DG 38:3

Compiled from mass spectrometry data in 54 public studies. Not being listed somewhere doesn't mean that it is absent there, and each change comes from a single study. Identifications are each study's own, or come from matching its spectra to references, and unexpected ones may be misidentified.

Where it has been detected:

* blood plasma (Homo sapiens) — 10 studies
* liver (Mus musculus) — 7 studies
* blood serum (Homo sapiens) — 4 studies
* retina (Mus musculus) — 3 studies
* sciatic nerve (Mus musculus) — 3 studies
* blood plasma (Mus musculus) — 3 studies
* Huh-7 Lok cells (Homo sapiens) — 2 studies
* kidney (Mus musculus) — 2 studies
* skeletal muscle (Mus musculus) — 2 studies
* cerebral cortex (Mus musculus) — 2 studies
* seed (Arabidopsis thaliana) — 1 study
* Huh7 cells (Homo sapiens) — 1 study
* subcutaneous adipose tissue (Homo sapiens) — 1 study
* GSC 8-11 cells (Homo sapiens) — 1 study
* pancreatic cyst fluid (Homo sapiens) — 1 study
* skeletal muscle (Homo sapiens) — 1 study
* muscle (Homo sapiens) — 1 study
* liver (Homo sapiens) — 1 study
* prostate (Homo sapiens) — 1 study
* BE(2) cells (Homo sapiens) — 1 study
* CHLA-122 cells (Homo sapiens) — 1 study
* CHLA-15 cells (Homo sapiens) — 1 study
* hepatocytes (Homo sapiens) — 1 study
* HEK293T cells (Homo sapiens) — 1 study
* frontal cortex (Homo sapiens) — 1 study
* temporal cortex (Brodmann area 38) (Homo sapiens) — 1 study
* Hep3B cells (Homo sapiens) — 1 study
* glioblastoma stem cells (Homo sapiens) — 1 study
* dorsal root ganglion (Mus musculus) — 1 study
* macrophages (Mus musculus) — 1 study
* epididymal adipose tissue (Mus musculus) — 1 study
* cecum (Mus musculus) — 1 study
* cecum (Mus musculus with Bacteroides thetaiotaomicron) — 1 study
* lung airways (Mus musculus) — 1 study
* blood serum (Mus musculus) — 1 study
* heart (Mus musculus) — 1 study
* feces (Mus musculus) — 1 study
* blood plasma (Rattus norvegicus) — 1 study
* supraspinatus muscle (Rattus norvegicus) — 1 study
* distal colon (Rattus norvegicus) — 1 study
* colon (Rattus norvegicus) — 1 study
* intestinal neoplasm (Rattus norvegicus) — 1 study
* feces (microbial community with Homo sapiens) — 1 study

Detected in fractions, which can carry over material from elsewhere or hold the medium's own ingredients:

* corpus luteum, lipid droplets (Bos taurus) — 1 study
* frontal cortex, extracellular vesicles (Homo sapiens) — 1 study

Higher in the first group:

* blood plasma of Ldlr-/- mice fed a high-fat diet enriched in trans unsaturated fatty acids vs blood plasma of Ldlr-/- mice fed a high-fat diet enriched in cis unsaturated fatty acids | trans vs cis unsaturated high-fat diet | 2.1x (n=10)
* serum of adult mice | TgLC vs TgL mice after tamoxifen, both fasted | 2x (n=4)
* dorsal root ganglia of male C57BL/6 mice | diet reversal to 10% fat vs continued high-fat diet, at 24 weeks | 1.5x (n=10)
* heart of 75-day-old mice | high fat diet vs control diet, in CHCHD10 S55L heterozygous mice | 1.6x (n=8)
* human Hep3B cells expressing wild-type PNPLA3 | oleic acid (24 h) vs basal medium, in wild-type PNPLA3 cells | 2.5x (n=12)
* human Hep3B cells expressing PNPLA3(I148M) | oleic acid (24 h) vs basal medium, in PNPLA3(I148M) cells | 2.8x (n=12)
* cultured primary human hepatocytes | fatty acid-enriched medium vs untreated | 2.6x (n=4)
* liver of Ldlr-/- mice | trans-fatty-acid vs cis-fatty-acid high-fat diet | 1.6x (n=10)

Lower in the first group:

* blood plasma of male C57BL/6 mice | high-fat diet vs control diet, at 16 weeks | 2.3x (n=10)
* blood plasma of Ldlr-/- mice fed a high-fat diet enriched in trans unsaturated fatty acids | myriocin vs no myriocin, both on trans-unsaturated high-fat diet | 3.2x (n=10)
* dorsal root ganglia of male C57BL/6 mice | high-fat diet vs control diet, at 16 weeks | 1.6x (n=10)
* dorsal root ganglia of male C57BL/6 mice | high-fat diet vs control diet, at 24 weeks | 1.8x (n=10)
* liver of male C57BL/6J mice | aged (112 weeks) vs young (8 weeks) | 1.6x (n=5)
* liver of Ldlr-/- mice | myriocin vs no myriocin, both on trans-fatty-acid high-fat diet | 1.6x (n=10)